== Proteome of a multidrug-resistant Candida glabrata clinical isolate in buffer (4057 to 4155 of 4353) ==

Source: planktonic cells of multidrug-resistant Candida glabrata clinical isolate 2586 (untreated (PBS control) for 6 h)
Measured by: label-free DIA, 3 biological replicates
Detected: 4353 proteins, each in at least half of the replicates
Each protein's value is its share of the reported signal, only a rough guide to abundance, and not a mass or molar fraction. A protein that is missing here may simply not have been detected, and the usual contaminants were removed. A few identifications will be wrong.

CAGL0J09658g (Sodium/calcium exchanger membrane region domain-containing protein): 0.86 ppm, seen in 2 of 3; CAGL0I04774g (Mannosyl phosphorylinositol ceramide synthase regulatory protein CSG2): 0.86 ppm; CAGL0B04895g (RFX-type winged-helix domain-containing protein): 0.85 ppm; CAGL0D03256g (Partial AB-hydrolase lipase domain-containing protein): 0.84 ppm, seen in 2 of 3; CAGL0K06633g (Inner kinetochore subunit AME1 domain-containing protein): 0.83 ppm; CAGL0H05027g (Central kinetochore subunit CTF3): 0.82 ppm; CAGL0M05797g (Pseudouridine synthase I TruA alpha/beta domain-containing protein): 0.82 ppm; CAGL0B02761g (Calcineurin-like phosphoesterase domain-containing protein): 0.82 ppm; PWP5 (PA14 domain-containing protein): 0.82 ppm; CAGL0F08305g (Mitochondrial carrier protein MTM1): 0.81 ppm; CAGL0I02508g (Copper transport protein): 0.81 ppm; CAGL0L04686g (AB hydrolase-1 domain-containing protein): 0.81 ppm; THI4 (Thiamine thiazole synthase): 0.8 ppm, seen in 2 of 3; CAGL0D01628g (Pre-mRNA-splicing factor BRR1): 0.79 ppm; CAGL0L03564g (Very-long-chain (3R)-3-hydroxyacyl-CoA dehydratase): 0.79 ppm; CAGL0C05555g (Guanine deaminase): 0.78 ppm; CAGL0D02486g (Uncharacterized protein): 0.78 ppm.
CAGL0L02255g (Protein ECM9): 0.78 ppm, seen in 2 of 3; CAGL0I04136g (Maintenance of telomere capping protein 3, mitochondrial): 0.78 ppm; CAGL0M05115g (Uncharacterized protein): 0.77 ppm, seen in 2 of 3; CAGL0H05555g (tRNA-splicing endonuclease subunit Sen54 N-terminal domain-containing protein): 0.77 ppm; CAGL0L00517g (RNA polymerase II assembly factor RTP1): 0.77 ppm; SKT5 (Protein SKT5): 0.77 ppm; EPA1 (PA14 domain-containing protein): 0.76 ppm, seen in 2 of 3; SWD1 (Uncharacterized protein): 0.76 ppm; CAGL0L13002g (DNA mismatch repair proteins mutS family domain-containing protein): 0.76 ppm; CAGL0K03883g (NFACT RNA-binding domain-containing protein): 0.76 ppm; CAGL0K09856g (carnosine N-methyltransferase): 0.76 ppm; CAGL0G10021g (Transcription factor IIIA): 0.75 ppm; MON1 (Vacuolar fusion protein MON1): 0.75 ppm; CAGL0G03025g (Nop domain-containing protein): 0.75 ppm; CAGL0M13981g (PNPLA domain-containing protein): 0.74 ppm; CAGL0H01793g (LicD/FKTN/FKRP nucleotidyltransferase domain-containing protein): 0.74 ppm; CAGL0J06732g (Ubiquitin ligase-binding protein BUL2): 0.74 ppm.
CAGL0H02431g (Uncharacterized protein): 0.73 ppm; BLS1 (Biogenesis of lysosome-related organelles complex 1 subunit BLS1): 0.73 ppm; HYM1 (Protein HYM1): 0.73 ppm; RHO4 (GTP-binding protein RHO4): 0.72 ppm; CAGL0D01518g (NEDD8-activating enzyme E1 catalytic subunit): 0.72 ppm; CAGL0J04048g (Iron-sulfur cluster assembly protein): 0.72 ppm; CAGL0F02519g (Zn(2)-C6 fungal-type domain-containing protein): 0.72 ppm; CIN8 (Kinesin-like protein CIN8): 0.71 ppm; CAGL0M13321g (Protein SVP26): 0.71 ppm; CAGL0J06270g (Uncharacterized protein): 0.71 ppm; CAGL0K08514g (non-specific serine/threonine protein kinase): 0.71 ppm; CAGL0L11000g (Tetrapyrrole biosynthesis uroporphyrinogen III synthase domain-containing protein): 0.7 ppm; CAGL0L07634g (VPS9 domain-containing protein): 0.7 ppm; CAGL0F04301g (Protein STU1): 0.7 ppm; CAGL0I03014g (Uncharacterized protein): 0.7 ppm; CAGL0L11968g (Checkpoint protein RAD24-like helical bundle domain-containing protein): 0.7 ppm; CAGL0F05401g (Zinc transporter): 0.7 ppm, seen in 2 of 3.
CAGL0A03498g (DNA mismatch repair protein S5 domain-containing protein): 0.69 ppm, seen in 2 of 3; CAGL0M01276g (ATP-dependent helicase IRC3): 0.69 ppm; CAGL0B03861g (Uncharacterized protein): 0.68 ppm; CAGL0C02717g (Sporulation-specific protein SPO7): 0.68 ppm; CAGL0E03003g (DUF1279 domain-containing protein): 0.68 ppm; CAGL0D03344g (E3 ubiquitin-protein ligase): 0.66 ppm; CAGL0M04543g (Uncharacterized protein): 0.66 ppm; CAGL0D04840g (Uncharacterized protein): 0.66 ppm, seen in 2 of 3; CAGL0I00682g (Mitochondrial inner membrane protease subunit): 0.66 ppm; BST1 (GPI inositol-deacylase): 0.65 ppm; MAD1 (Spindle assembly checkpoint component MAD1): 0.65 ppm; ATG32 (Autophagy-related protein 32): 0.65 ppm; CAGL0B04763g (Protein LDB16): 0.65 ppm; ESA1 (Histone acetyltransferase ESA1): 0.65 ppm; CAGL0G02145g (PX domain-containing protein): 0.65 ppm; PEX22 (Peroxisome assembly protein 22): 0.64 ppm; CAGL0J06358g (Uncharacterized protein): 0.64 ppm.
CAGL0M03817g (GTP-binding protein YPT11): 0.64 ppm; CAGL0F08855g (AB hydrolase-1 domain-containing protein): 0.64 ppm; CAGL0E01155g (Uncharacterized protein): 0.63 ppm; CAGL0I06666g (Protein PEA2): 0.61 ppm; ATG2 (Autophagy-related protein 2): 0.6 ppm; CAGL0J11044g (MIR domain-containing protein): 0.59 ppm; CAGL0K04367g (High-affinity methionine permease): 0.59 ppm, seen in 2 of 3; CAGL0D00660g (Uncharacterized protein): 0.59 ppm; CAGL0K10186g (RecA family profile 1 domain-containing protein): 0.58 ppm; CAGL0K05599g (F-box domain-containing protein): 0.58 ppm, seen in 2 of 3; CAGL0F06391g (Rab-GAP TBC domain-containing protein): 0.57 ppm; CAGL0I07029g (Kinesin-like protein): 0.57 ppm; ALG6 (Alpha-1,3-glucosyltransferase): 0.57 ppm, seen in 2 of 3; CAGL0H06589g (Uncharacterized protein): 0.57 ppm; GAT1 (GATA-type domain-containing protein): 0.57 ppm; CAGL0J01375g (Major facilitator superfamily (MFS) profile domain-containing protein): 0.57 ppm; CAGL0M12683g (LCCL domain-containing protein): 0.56 ppm.
ROA1 (ABC transporter domain-containing protein): 0.56 ppm; CAGL0L09493g (Glycosyl hydrolase): 0.56 ppm; VPS38 (Vacuolar protein sorting-associated protein 38): 0.55 ppm; CAGL0K03773g (histone acetyltransferase): 0.55 ppm; MTC6 (Maintenance of telomere capping protein 6): 0.55 ppm; ROX1 (HMG box domain-containing protein): 0.55 ppm; GPI14 (GPI mannosyltransferase 1): 0.55 ppm; CAGL0J03256g (protein-tyrosine-phosphatase): 0.55 ppm; CAGL0J06622g (C3HC-type domain-containing protein): 0.55 ppm; CAGL0B00286g (L-serine dehydratase): 0.54 ppm; CAGL0M03685g (MIOREX complex component 6): 0.54 ppm; CAGL0H05203g (Arrestin C-terminal-like domain-containing protein): 0.54 ppm; IRC19 (Increased recombination centers protein 19): 0.53 ppm, seen in 2 of 3; CAGL0A03828g (RGS domain-containing protein): 0.53 ppm, seen in 2 of 3.